## Dmel\CG8839, LD05247p, Drosophila melanogaster [Q7K2E1]

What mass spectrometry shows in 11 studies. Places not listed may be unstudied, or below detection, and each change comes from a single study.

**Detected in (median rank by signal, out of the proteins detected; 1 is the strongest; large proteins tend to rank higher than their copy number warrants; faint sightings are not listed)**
prepupa	rank 800 of 6900 (1 study)
testis	rank 800 of 5700 (1 study)
larva	rank 1200 of 5100 (2 studies)
midgut	rank 830 of 1900 (2 studies, 760 to 890)
flight muscle	rank 970 of 2200 (1 study)
male accessory gland	rank 840 of 1500 (1 study)
S2 cells	rank 840 of 1400 (1 study)
female reproductive tract	rank 950 of 1700 (1 study)
head	rank 1700 of 5100 (2 studies, 1600 to 1900)

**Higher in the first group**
fat body of third instar Drosophila melanogaster larvae | POLγ exonuclease-deficient mtDNA mutator vs tamas wild-type control | 2x (n=4)
dissected guts of adult male Drosophila melanogaster | P. entomophila infection (6 h) vs uninfected | 1.5x (n=5)
dissected guts of adult male Drosophila melanogaster | P. entomophila infection (16 h) vs uninfected | 1.6x (n=5)
dissected guts of adult female Drosophila melanogaster | P. entomophila infection (16 h) vs uninfected | 1.7x (n=5)
Drosophila melanogaster prepupae | Lsp2 knockdown vs control | 1.9x (n=6)